# Homo sapiens RAB25, Ras-related protein Rab-25

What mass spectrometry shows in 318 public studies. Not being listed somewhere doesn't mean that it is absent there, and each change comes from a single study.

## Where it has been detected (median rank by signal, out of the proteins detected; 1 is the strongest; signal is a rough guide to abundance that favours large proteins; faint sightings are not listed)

• mammary xenograft tumor (Homo sapiens with Mus musculus)  no. 400 of 8100 (1 study)
• colon goblet cells  no. 390 of 6800 (1 study)
• stratum corneum  no. 350 of 3500 (1 study)
• gastric tumor tissue  no. 230 of 1500 (1 study)
• rectal cancer  no. 460 of 4000 (1 study)
• induced hepatocytes  no. 600 of 5900 (1 study)
• KM12C cells  no. 650 of 6800 (1 study)
• RERF-LC-KJ cells  no. 470 of 3300 (1 study)
• SW1463 cells  no. 800 of 8600 (1 study)
• KM12SM cells  no. 740 of 6700 (1 study)
• jejunal enteroids  no. 750 of 6700 (1 study)
• epidermis of skin equivalent  no. 600 of 3700 (1 study)
• intestinal organoid monolayers (Homo sapiens with microbial community)  no. 820 of 6300 (1 study)
• skin organoid epidermis  no. 960 of 7100 (1 study)
• OE19 cells  no. 660 of 3200 (1 study)
• transplanted colon organoids  no. 830 of 4700 (1 study)
• placenta  no. 610 of 2500 (1 study)
• epidermal keratinocytes  no. 740 of 3400 (2 studies, 710 to 770)
• colorectal adenoma  no. 930 of 5200 (2 studies, 300 to 1600)
• amnion  no. 620 of 2100 (1 study)
• HaCaT cells  no. 1000 of 5800 (5 studies, 300 to 2700)
• saliva  no. 450 of 1000 (1 study)
• hepatocyte-like cells  no. 800 of 3300 (1 study)
• HT-29 cells  no. 1300 of 7500 (5 studies, 730 to 3200)
• nasal epithelium ALI culture (Homo sapiens with Severe acute respiratory syndrome coronavirus 2)  no. 970 of 4300 (1 study)
• esophageal epithelium  no. 740 of 2500 (1 study)
• H441 cells  no. 1300 of 7600 (3 studies, 670 to 1400)
• pancreatic tumor epithelium  no. 850 of 3200 (1 study)
• MFM223 and MDA-MB-231 cells  no. 1300 of 6900 (1 study)
• nasal epithelium ALI culture  no. 1000 of 4300 (1 study)
• N/TERT-1 keratinocytes  no. 1300 of 6900 (1 study)
• NIH:OVCAR-3 cells  no. 1100 of 4900 (1 study)
• urine  no. 750 of 2300 (2 studies, 570 to 920)
• NUGC-4 cells  no. 760 of 2300 (1 study)
• placenta barrier model  no. 1300 of 7000 (1 study)
• patient-derived tumoroids  no. 1300 of 6600 (1 study)
• ABC-1 cells  no. 940 of 3300 (1 study)
• ocular surface  no. 680 of 1600 (1 study)
• Capan-2 cells  no. 1200 of 4900 (1 study)
• esophagus  no. 920 of 2800 (6 studies, 600 to 1700)
• lung adenocarcinoma cells  no. 1500 of 7100 (2 studies, 910 to 2100)
• liver metastasis  no. 1500 of 7000 (1 study)
• skin  no. 1000 of 3400 (8 studies, middle half 750 to 1400)
• seminal plasma  no. 490 of 780 (1 study)
• jejunal enterocytes  no. 1400 of 6200 (1 study)
• breast tumor  no. 1200 of 4400 (6 studies, 700 to 2000)
• lung  no. 1700 of 8800 (3 studies, 1500 to 2000)
• olfactory mucosa  no. 1100 of 3300 (1 study)
• Calu-3 cells  no. 1600 of 7400 (2 studies, 1600 to 1700)
• semen  no. 800 of 1800 (1 study)
• AGS cells  no. 1400 of 5300 (3 studies, 1200 to 2400)
• organotypic epidermis  no. 1600 of 6700 (1 study)
• melanoma  no. 1500 of 6100 (2 studies, 390 to 2600)
• prostate cancer organoids  no. 1600 of 7100 (1 study)
• urothelial tumor cells  no. 1200 of 3700 (1 study)
• pancreas  no. 1600 of 6200 (3 studies, 1100 to 1900)
• RT-112 cells  no. 1000 of 2600 (2 studies)
• Calu-3 cells (Homo sapiens with Severe acute respiratory syndrome coronavirus 2)  no. 1700 of 7400 (4 studies, 1300 to 2400)
• DLD-1 cells  no. 1700 of 6600 (5 studies, 1100 to 2400)
• low-grade serous ovarian cancer cells  no. 1200 of 3400 (1 study)
• jejunal mucosa  no. 1600 of 6400 (1 study)
• MCF7 and T47D cells  no. 1800 of 7400 (1 study)
• OVCAR-3 cells  no. 1900 of 8700 (2 studies, 1300 to 2500)
• pancreatic β-like cell spheroids  no. 1000 of 2400 (1 study)
• sperm  no. 1500 of 5000 (5 studies, 1100 to 3100)
• 1411H cells  no. 950 of 2100 (1 study)
• honeycomb cyst airway  no. 1200 of 3500 (1 study)
• hepatic progenitor cells  no. 1200 of 3400 (1 study)
• colon mucosa  no. 1400 of 4600 (2 studies, 1300 to 1500)
• colon  no. 1400 of 4400 (7 studies, 960 to 2800)
• sputum  no. 940 of 1900 (2 studies, 670 to 1200)
• pancreatic duct-like organoids  no. 1500 of 5200 (2 studies, 1100 to 2000)
• tear fluid  no. 1100 of 2700 (6 studies, 420 to 1500)
• MCF10A cells  no. 1800 of 6800 (4 studies, 830 to 2100)
• lung tumor  no. 1800 of 6600 (3 studies, 1100 to 2100)
• colon organoids  no. 1300 of 3300 (3 studies, 1000 to 1900)
• enteroids  no. 1800 of 6300 (1 study)
• limbal epithelial stem cells  no. 1400 of 4100 (1 study)
• TT cells  no. 2000 of 8100 (1 study)
• BT-474 cells  no. 1700 of 5800 (4 studies, 1100 to 2600)
• thyroid  no. 1000 of 1900 (1 study)
• bronchial epithelial cells (Homo sapiens with Severe acute respiratory syndrome-related coronavirus)  no. 1700 of 5400 (1 study)
• LS174T cells  no. 1800 of 6000 (1 study)
• colorectal tumor  no. 1700 of 5100 (4 studies, 1000 to 2400)
• PEO1 cells  no. 1900 of 6300 (1 study)
• intestine  no. 1200 of 2600 (1 study)
• small airway  no. 1200 of 2600 (1 study)
• SU.86.86 cells  no. 2200 of 7900 (1 study)
• bronchial epithelial cells  no. 1700 of 4600 (2 studies, 1400 to 1900)
• pancreatic stroma  no. 1800 of 5300 (1 study)
• bronchoalveolar lavage fluid  no. 1700 of 4600 (1 study)
• A431 cells  no. 1900 of 6200 (4 studies, 1700 to 2100)
• bronchial epithelial cells (Homo sapiens with Severe acute respiratory syndrome coronavirus 2)  no. 1800 of 5400 (1 study)
• epidermis  no. 1200 of 2300 (3 studies, 830 to 1300)
• OE33 cells  no. 1900 of 5500 (1 study)
• urothelial tumoroids  no. 1600 of 3800 (1 study)
• head and neck squamous cell carcinoma tumor  no. 2500 of 9200 (1 study)
• exocrine pancreas parenchyma  no. 1300 of 2500 (1 study)
• colorectal cancer organoids  no. 1800 of 4600 (4 studies, 480 to 2800)
• skin tumor  no. 2200 of 6500 (1 study)
• amniotic fluid cells  no. 1400 of 2700 (1 study)
• pancreatic tumor  no. 2400 of 7600 (3 studies, 1500 to 3900)
• tumor  no. 2100 of 6200 (1 study)
• MCF-7 cells  no. 1900 of 4800 (26 studies, middle half 1500 to 2300)
• EGI-1 cells  no. 2100 of 5800 (1 study)
• exocrine pancreas  no. 2300 of 6700 (1 study)
• HPAF-II cells  no. 1800 of 3800 (2 studies, 1700 to 1800)
• MDA-MB-468 cells  no. 2100 of 5600 (5 studies, 2000 to 3400)
• medulla oblongata  no. 1500 of 2900 (1 study)
• hESC-derived organoids  no. 2400 of 7200 (1 study)
• NCI-H292 cells  no. 2200 of 6000 (1 study)
• SNU-C5 cells (Homo sapiens with Escherichia coli)  no. 2800 of 9100 (1 study)
• Merkel cell carcinoma xenograft tumor (Homo sapiens with Mus musculus)  no. 3100 of 11000 (1 study)
• SNU-C5 cells  no. 2700 of 8000 (1 study)
• T47D cells  no. 1900 of 4300 (8 studies, middle half 1600 to 2100)
• ovarian tumor  no. 2600 of 7300 (3 studies, 2100 to 3400)
• BT-20 cells  no. 2300 of 6000 (2 studies, 2300 to 2400)
• LS1034 cells  no. 2700 of 7900 (1 study)
• gastric cancer cell lines  no. 2600 of 7500 (1 study)
• KM12 cells  no. 2300 of 5500 (2 studies, 2100 to 2400)
• CaOV3 cells  no. 2200 of 5000 (1 study)
• uterine fluid  no. 1500 of 2400 (1 study)
• MKN45 cells  no. 1500 of 2400 (1 study)
• HCT-15 cells  no. 2400 of 5900 (2 studies, 1200 to 3500)
• SK-BR-3 cells  no. 2300 of 5700 (2 studies, 1800 to 2900)
• urinary bladder  no. 2100 of 4600 (1 study)
• intestinal epithelial cell monolayers  no. 2400 of 5500 (1 study)
• frontal cortex  no. 2000 of 3700 (1 study)
• pancreatic islets  no. 2200 of 4700 (3 studies, 1700 to 2500)
• craniopharyngioma  no. 2400 of 5300 (1 study)
• nasal mucosa  no. 2100 of 4000 (1 study)
• GP2d cells  no. 2600 of 6200 (1 study)
• bile duct  no. 2300 of 4600 (1 study)
• HaCaT cells (Homo sapiens with Human alphaherpesvirus 1)  no. 2600 of 5800 (1 study)
• keratinocytes  no. 2200 of 4000 (4 studies, 520 to 2400)
• Caco-2 cells  no. 2400 of 4900 (4 studies, 1900 to 2800)
• Panc 10.05 cells  no. 2600 of 5500 (1 study)
• iPS cells  no. 2800 of 6700 (2 studies, 2300 to 3300)
• HCT116 cells  no. 2800 of 6300 (20 studies, middle half 2200 to 3100)
• epithelium overlying fibroblastic foci  no. 1800 of 2500 (1 study)
• granulosa cells  no. 2700 of 5700 (1 study)
• HCC1937 cells  no. 2300 of 4100 (1 study)
• prostate cancer cells  no. 3400 of 8400 (2 studies, 1900 to 5000)
• HPAC cells  no. 3000 of 6100 (1 study)
• Caco-2 cells (Homo sapiens with Severe acute respiratory syndrome coronavirus 2)  no. 2800 of 5200 (3 studies, 2300 to 3200)
• iPSC-derived cardiomyocytes  no. 4100 of 11000 (1 study)
• embryoid bodies  no. 3800 of 9500 (1 study)
• LNCaP cells  no. 3100 of 6300 (5 studies, 1900 to 3800)
• KM12L4a cells  no. 3000 of 5600 (1 study)
• kidney cortex  no. 3200 of 6200 (1 study)
• trophectoderm-like cells  no. 3800 of 8600 (1 study)
• colon cancer cells  no. 3200 of 6100 (1 study)
• LS180 cells  no. 4300 of 11000 (1 study)
• thyroid gland  no. 2700 of 4100 (2 studies, 2600 to 2800)
• Ramos cells  no. 3500 of 6800 (1 study)
• trophoblast stem cells  no. 2800 of 4400 (1 study)
• BeWo b30 cells  no. 2700 of 4000 (1 study)
• pancreatic neuroendocrine neoplasm  no. 3600 of 7000 (1 study)
• kidney  no. 3200 of 5400 (2 studies, 2700 to 3800)
• induced pluripotent stem cells  no. 3900 of 7800 (10 studies, middle half 3700 to 4600)
• embryonic stem cells  no. 4000 of 8100 (4 studies, 3200 to 5200)
• kidney tubulointerstitium  no. 3700 of 6800 (1 study)
• breast  no. 3600 of 6600 (2 studies, 3200 to 4000)
• Ishikawa cells  no. 3700 of 6800 (1 study)
• NCI-H1568 cells  no. 3800 of 7200 (1 study)
• iPSC-derived cardioids  no. 3100 of 4600 (1 study)
• iPSC-derived midbrain progenitor cells  no. 3700 of 6700 (1 study)
• KYSE-270 cells  no. 4200 of 8300 (1 study)
• LNCaP AI cells  no. 3800 of 6700 (1 study)
• choroid plexus organoids  no. 3700 of 6300 (1 study)
• stem cell-derived islets  no. 3200 of 4700 (1 study)
• kidney tubules  no. 3400 of 5000 (1 study)
• tonsil  no. 3500 of 5000 (1 study)
• EBC-1 cells  no. 4200 of 7100 (1 study)
• metastatic pancreatic ductal adenocarcinoma tumor  no. 4400 of 7000 (1 study)
• HepG2 cells  no. 4200 of 6200 (1 study)
• Huh7 cells  no. 5600 of 9000 (2 studies, 3700 to 7500)
• urothelial cells (Homo sapiens with BK polyomavirus)  no. 5200 of 7500 (1 study)
• urothelial cells  no. 5300 of 7500 (1 study)
• foreskin fibroblasts  no. 6000 of 9000 (1 study)

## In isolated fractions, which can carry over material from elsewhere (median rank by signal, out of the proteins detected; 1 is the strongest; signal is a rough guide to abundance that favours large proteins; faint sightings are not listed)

• NCI-H358 tumoroids, extracellular matrix extract  no. 250 of 2500 (1 study)
• PC-3 cells, extracellular vesicles  no. 440 of 3600 (1 study)
• amniotic fluid, extracellular vesicles  no. 510 of 3400 (3 studies, 380 to 750)
• NCI-H358 cells in decellularized lung scaffold, extracellular matrix extract (Homo sapiens with Rattus norvegicus)  no. 560 of 3000 (1 study)
• urine, extracellular vesicles  no. 440 of 1600 (2 studies, 390 to 500)
• bronchial epithelial cells, mucus  no. 700 of 4000 (1 study)
• nasal epithelial cells, mucus  no. 740 of 4000 (1 study)
• N/TERT keratinocytes, cell surface  no. 790 of 2800 (1 study)
• LNCaP cells, extracellular vesicles  no. 1000 of 3800 (1 study)

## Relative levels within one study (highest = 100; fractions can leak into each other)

• stomach cancer cell lines 100, upper aerodigestive tract cancer cell lines 93, breast cancer cell lines 91, large intestine cancer cell lines 90, down to thyroid cancer cells 1
• HCC70 cells 100, SK-BR-3 cells 77, HCC1954 cells 76, HCC1187 cells 70, down to BT-549 cells 27
• T47D cells 100, MCF7 cells 73, BT-20 cells 72, HCC38 cells 59, down to CAL-51 cells 26
• HCC1599 cells 100, SUM185PE cells 83, HCC2157 cells 82, MDA-MB-468 cells 48, down to BT-549 cells 30
• HT-29 cells 100, induced pluripotent stem cells 27, RKO cells 6
• embryonic stem cells 100, embryoid bodies 91, foreskin fibroblasts 50
• embryoid bodies 100, foreskin fibroblasts 22, embryonic stem cells 19
• TT cells 100, SU.86.86 cells 92, KYSE-270 cells 25
• induced pluripotent stem cells 100, HUVEC 16
• MCF7 cells 100, A431 cells 69
• Panc 10.05 cells 100, HPAC cells 81, SW1990 cells 13
• NIH:OVCAR-3 cells 100, CaOV3 cells 49

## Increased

• surgically resected breast tissue from patients with triple-negative breast cancer | triple-negative breast tumor vs matched adjacent non-tumor tissue | 1.8× (n=9)
• embryoid bodies differentiated from human HS980 embryonic stem cells vs human HS980 embryonic stem cells | embryoid body differentiation vs undifferentiated stem cells | 5.2× (n=3)
• microdissected parenchymal regions of pancreas from pancreatic ductal adenocarcinoma patients | neoplastic parenchyma vs histologically healthy acinar parenchyma | 2.2× (n=9)
• human HCT116 colorectal cancer cells | BRG1 knockout after 8 months vs early time point | 2.5× (n=2)
• hepatic progenitor cells (day 9 of differentiation) derived from human embryonic stem cells | HNF4A SUMO consensus motif mutant (K365R, D367A) vs wild type, at day 9 | 1.7× (n=4)
• induced hepatocytes differentiated from human iPSCs in culture vs human induced pluripotent stem cells | induced hepatocytes vs iPSCs, both control | 15× (n=5)
• human iPSC-derived NGN2-induced glial-free excitatory neurons (igNeurons) differentiated from iPSCs | day 40 neurons vs undifferentiated iPSCs | 1.5× (n=3)
• human induced pluripotent stem cells 201B7 vs human dermal fibroblasts HDF1388 in culture | iPSC 201B7 vs parental dermal fibroblasts | quantified only in iPSC (n=3)
• human induced pluripotent stem cells differentiated into keratinocytes in culture | day 17 of differentiation vs day 0 | 5.2× (n=5)
• human Ff-I01 iPSCs differentiated into hepatocyte-like cells in 2D culture | day 4 of differentiation vs day 0 iPSCs | 2.3× (n=2)
• human Ff-I01 iPSCs differentiated into hepatocyte-like cells in 2D culture | day 9 of differentiation vs day 0 iPSCs | 2.3× (n=3)
• human Ff-I01 iPSCs differentiated into hepatocyte-like cells in 2D culture | day 11 of differentiation vs day 0 iPSCs | 2.4× (n=3)
• human Ff-I01 iPSCs differentiated into hepatocyte-like cells in 2D culture | day 13 of differentiation vs day 0 iPSCs | 2.5× (n=3); this study has 2 more such comparisons
• formalin-fixed paraffin-embedded non-small cell lung cancer tissue | lung adenocarcinoma vs squamous cell carcinoma | 2.2× (n=14)
• human MCF7 breast cancer cells | STARD7 shRNA knockdown vs control shRNA | 1.6× (n=3)
• human OCI-Ly18 diffuse large B cell lymphoma cells | EZH2 inhibitor vs DMSO | quantified only in EZH2 inhibitor (n=4)
• human OCI-Ly18 diffuse large B cell lymphoma cells | DOT1L inhibitor plus EZH2 inhibitor vs DMSO | quantified only in Combination (n=4)
• formalin-fixed paraffin-embedded pancreas tissue from people | pancreatic ductal adenocarcinoma vs normal | 3.3× (n=9)
• pancreatic cells differentiated in vitro from human embryonic stem cell line HUES8 | day 59 duct-like organoids vs day 13 pancreatic progenitors | 1.3× (n=3)
• human PaTu-8902 pancreatic cancer cells | 500 nM brequinar (7 days) vs DMSO | 1.3× (n=3)
• human SW1222 colorectal cancer cells | hypoxia vs normoxia, both at pH 6.4 | 1.7× (n=3)
• human naive pluripotent stem cells differentiated in 2D culture toward trophectoderm | 2% DMSO vs N2B27 medium without DMSO | 3.6×

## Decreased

• human 22Rv1 prostate cancer cells vs human RWPE-1 benign prostate epithelial cells | 22Rv1 prostate cancer cells vs benign RWPE-1 cells, both in MEM | 4.3× (n=3)
• colorectal carcinoma tissue vs colorectal adenoma tissue | colorectal cancer vs adenoma | 1.6× (n=30)
• embryoid bodies differentiated from human hi12 iPSCs vs human hi12 induced pluripotent stem cells | embryoid bodies vs iPSCs | 1.6× (n=3)
• immature hepatocytes (day 16 of differentiation) derived from human embryonic stem cells | HNF4A DNA-binding domain deletion vs wild type, at day 16 | 1.9× (n=4)
• human HT-29 colorectal adenocarcinoma cells | 25 µM mitragynine (24 h) vs DMSO vehicle | 2.8× (n=5)
• human HT-29 colorectal adenocarcinoma cells | 50 µM mitragynine (24 h) vs DMSO vehicle | 2.1× (n=5)
• human hiPSC-derived Ngn2-induced neurons vs human hiPSCs | Ngn2-induced neurons (18 days) vs hiPSCs | 230× (n=2)
• H9 human embryonic stem cells differentiating into induced neurons by NGN2 induction | day 2 vs day 0 of neuronal differentiation | 1.7× (n=2)
• H9 human embryonic stem cells differentiating into induced neurons by NGN2 induction | day 4 vs day 0 of neuronal differentiation | 9.5× (n=2)
• H9 human embryonic stem cells differentiating into induced neurons by NGN2 induction | day 6 vs day 0 of neuronal differentiation | 66× (n=2)
• H9 human embryonic stem cells differentiating into induced neurons by NGN2 induction | day 8 vs day 0 of neuronal differentiation | 100× (n=2)
• H9 human embryonic stem cells differentiating into induced neurons by NGN2 induction | day 10 vs day 0 of neuronal differentiation | 89× (n=2)
• human iPSC-derived cells carrying doxycycline-inducible NGN2, cultured feeder-free | day 7 of neuronal induction vs undifferentiated iPSCs | quantified only in iPSC (n=3)
• human iPSC-derived cells carrying doxycycline-inducible NGN2, cultured feeder-free | day 14 of neuronal induction vs undifferentiated iPSCs | quantified only in iPSC (n=3)
• human iPSC-derived cardiomyocytes | day 60 vs day 5 of maturation, wild type | quantified only in WT day 5 (n=3)
• human induced pluripotent stem cells differentiated into keratinocytes in culture | passage 0 vs day 17 of differentiation | 1.7× (n=5)
• human KOLF2.1J iPSCs differentiated into neurons in culture | day 7 of neuronal differentiation vs undifferentiated iPSCs | quantified only in day 0 (n=5)
• human KOLF2.1J iPSCs differentiated into neurons in culture | day 10 of neuronal differentiation vs undifferentiated iPSCs | quantified only in day 0 (n=5)
• human KOLF2.1J iPSCs differentiated into neurons in culture | day 14 of neuronal differentiation vs undifferentiated iPSCs | quantified only in day 0 (n=5)
• human KOLF2.1J iPSCs differentiated into neurons in culture | day 21 of neuronal differentiation vs undifferentiated iPSCs | quantified only in day 0 (n=5)
• human KOLF2.1J iPSCs differentiated into neurons in culture | day 28 of neuronal differentiation vs undifferentiated iPSCs | quantified only in day 0 (n=5)
• fresh-frozen tumour tissue from patients with liver or bile duct cancers | hepatocellular carcinoma vs intrahepatic cholangiocarcinoma on normal liver | 6.2× (n=6)
• human LNCaP prostate cancer cells vs human RWPE-1 benign prostate epithelial cells | LNCaP prostate cancer cells vs benign RWPE-1 cells, both in MEM | 2.7× (n=3)
• early-stage non-small cell lung cancer tumours | squamous cell carcinoma vs adenocarcinoma | 1.3× (n=32)
• early-stage non-small cell lung cancer tumours | large cell neuroendocrine carcinoma vs adenocarcinoma | 1.7× (n=10)
• human MCF7 breast cancer cells | tamoxifen-resistant (TAMR) vs parental, both serum-starved and unstimulated | 1.9× (n=3)
• human MCF7 breast cancer cells | tamoxifen-resistant (TAMR) cells with 4-hydroxytamoxifen vs parental cells in normal medium | 1.9× (n=3)
• human RWPE-1 benign prostate epithelial cells | KSFM vs MEM culture medium in RWPE-1 cells | 1.6× (n=3)
• human pluripotent stem cells differentiating into cerebral organoids | 4 days vs 0 min of differentiation | 1.8× (n=4)
• human pluripotent stem cells differentiating into cerebral organoids | 8 days vs 0 min of differentiation | 2.1× (n=4)

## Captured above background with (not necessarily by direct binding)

• streptavidin pull-downs from human A2780 ovarian cancer cells expressing mycBirA* | mycBirA*-Rab25 vs mycBirA* alone | 1100× (n=4)
• anti-FLAG pull-downs from human HaCaT keratinocytes expressing FLAG-tagged dengue virus envelope protein | wild-type envelope pull-down vs control pull-down | 3.5× (n=3)
• StcE E447D mucin pull-downs from human OVCAR-3 ovarian cancer cell lysate vs human OVCAR-3 ovarian cancer cell lysate | StcE E447D pull-down vs unenriched lysate | 51× (n=3)

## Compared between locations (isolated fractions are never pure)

• Homo sapiens | cultured fibroblasts vs cultured keratinocytes | quantified only in keratinocytes (n=5)
• Homo sapiens | foreskin fibroblasts vs H9 embryonic stem cells | 2× lower (n=3)
• Homo sapiens | HT-29 cells vs iPSCs | 3.7× higher (n=3)
• Homo sapiens | HUVECs vs iPSCs | 6.3× lower (n=3)
• Homo sapiens | hiPS cells vs HEK293 cells, both carrying inducible KRAB-dCas9 | 13× higher (n=3)
• Homo sapiens | KURAMOCHI vs NIHOVCAR3 cells | quantified only in NIHOVCAR3 (n=6)
• Homo sapiens | KURAMOCHI vs CAOV3 cells | quantified only in CAOV3 (n=6)
• Homo sapiens | ductal organoids vs exocrine tissue | 6.6× higher (n=2)

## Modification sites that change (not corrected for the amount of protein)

• S184 phosphorylation (P57735): human pluripotent stem cells differentiating into cerebral organoids | 4 days vs 0 min of differentiation | 2.5× lower (n=4)
• S184 phosphorylation (P57735): human pluripotent stem cells differentiating into cerebral organoids | 8 days vs 0 min of differentiation | 3.2× lower (n=4)
• T68 and/or Y74 phosphorylation (P57735): human RPE-1 retinal pigment epithelial cells | DYRK1A(WT)-SFB overexpression vs parental | 5.7× lower (n=4)
• T68 and/or Y74 phosphorylation (P57735): human RPE-1 retinal pigment epithelial cells | kinase-dead DYRK1A(K188R)-SFB vs wild-type DYRK1A-SFB overexpression | 4.6× higher (n=4)